# TG 16:1_18:1_18:2

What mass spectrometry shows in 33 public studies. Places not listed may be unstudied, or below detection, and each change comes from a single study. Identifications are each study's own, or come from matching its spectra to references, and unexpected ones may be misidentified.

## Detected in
- blood plasma (Homo sapiens): 2 studies
- MIA PaCa-2 cells (Homo sapiens): 2 studies
- ear skin (Mus musculus): 2 studies
- heart (Mus musculus): 2 studies
- liver (Mus musculus): 2 studies
- right ventricle (Ovis aries): 2 studies
- blood plasma (Rattus norvegicus): 2 studies
- whole organism (Caenorhabditis elegans): 1 study
- Angus cells (Canis lupus familiaris): 1 study
- C2 cells (Canis lupus familiaris): 1 study
- CMT27 cells (Canis lupus familiaris): 1 study
- D17 cells (Canis lupus familiaris): 1 study
- Moresco cells (Canis lupus familiaris): 1 study
- OSA8 cells (Canis lupus familiaris): 1 study
- Tyler1 cells (Canis lupus familiaris): 1 study
- head (Drosophila melanogaster): 1 study
- HEK293 cells (Homo sapiens): 1 study
- dedifferentiated liposarcoma cells (Homo sapiens): 1 study
- jejunum lumen (Homo sapiens): 1 study
- bone (Homo sapiens): 1 study
- A375 cells (Homo sapiens): 1 study
- HCT116 spheroids (Homo sapiens): 1 study
- HT-29 spheroids (Homo sapiens): 1 study
- U2OS cells (Homo sapiens): 1 study
- PANC-1 cells (Homo sapiens): 1 study
- adipocyte spheroids (Homo sapiens): 1 study
- white adipose tissue (Homo sapiens): 1 study
- brain (Mus musculus): 1 study
- eye (Mus musculus): 1 study
- skeletal muscle (Mus musculus): 1 study
- testis (Mus musculus): 1 study
- white adipose tissue (Mus musculus): 1 study
- blood plasma (Mus musculus): 1 study
- gastroesophageal junction (Mus musculus): 1 study
- blood serum (Mus musculus): 1 study
- lung (Mus musculus): 1 study
- lung (Mus musculus with Mycobacterium tuberculosis): 1 study
- liver tumor (Mus musculus): 1 study
- pancreatic tumor cancer cells (Mus musculus): 1 study
- bone marrow-derived macrophages (Mus musculus): 1 study
- perigonadal white adipose tissue (Mus musculus): 1 study
- blood serum (Rattus norvegicus): 1 study
- heart (Rattus norvegicus): 1 study
- kidney (Rattus norvegicus): 1 study
- lung (Rattus norvegicus): 1 study
- liver (Rattus norvegicus): 1 study

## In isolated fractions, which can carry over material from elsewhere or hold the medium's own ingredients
- skeletal muscle, mitochondria (Mus musculus): 1 study
- blood plasma, lipoprotein fractions (Mus musculus): 1 study

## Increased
- diabetic kidney disease vs healthy control [blood plasma of adult human donors]: 1.5x (n=15)
- LPS plus IFNγ vs untreated [bone marrow-derived macrophages from mice]: 10x (n=4)
- cerulenin (IC50, 48 h) vs control [human HCT 116 colorectal cancer spheroids]: 1.6x (n=5)
- 3 days after induction of differentiation vs preadipocytes [primary human subcutaneous white preadipocytes expanded in culture and differentiated into adipocytes]: 6.7x (n=3)
- dimerizer (8 h) vs untreated [human U2OS osteosarcoma cells expressing Dmr-PERK]: 1.7x (n=3)
- dimerizer (24 h) vs untreated [human U2OS osteosarcoma cells expressing Dmr-PERK]: 2.4x (n=3)
- tif-IA RNAi vs control RNAi, day 12 of adulthood [whole Caenorhabditis elegans worms fed RNAi bacteria]: 1.6x (n=5)

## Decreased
- swim training (4 weeks) vs non-swimming [blood plasma of adult male FVB/N mice]: 1.9x (n=6)
- high-fat diet vs low-fat control diet, before meal [blood plasma of rats fed a high-fat diet vs blood plasma of rats fed a low-fat control diet]: 2x (n=10)
- high-fat diet vs chow diet, both with plain water [serum of adult male C57BL/6 mice]: 1.7x (n=11)
- Spade vs wild type at 10 weeks [ear skin of mice at 10 weeks of age]: 2.8x (n=3)
- 12 weeks after Mycobacterium tuberculosis infection vs uninfected [lung of adult female BALB/c mice]: 3.2x (n=5)
- mFOLFIRINOX for 24 h vs vehicle [human MiaPaCa-2 pancreatic cancer cells]: 2.3x (n=3)
- day 12 vs day 2 of adulthood, control RNAi [whole Caenorhabditis elegans worms fed RNAi bacteria]: 1.9x (n=5)